Title: Sus scrofa TYW5 (tRNA wybutosine-synthesizing protein 5)

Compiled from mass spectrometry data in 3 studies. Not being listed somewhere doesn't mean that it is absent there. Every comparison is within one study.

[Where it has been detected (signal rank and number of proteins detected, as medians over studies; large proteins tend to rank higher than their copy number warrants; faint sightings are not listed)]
  pancreas	#4100 of 6900 (1 study)
  pancreatic ductal organoids	#4700 of 8300 (1 study)

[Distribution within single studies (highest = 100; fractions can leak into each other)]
  proximal colon 100, distal colon 70, jejunum 53

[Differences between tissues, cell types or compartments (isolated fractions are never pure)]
  jejunum vs proximal colon [gastrointestinal mucus of adult pig]: 1.8-fold lower (n=3)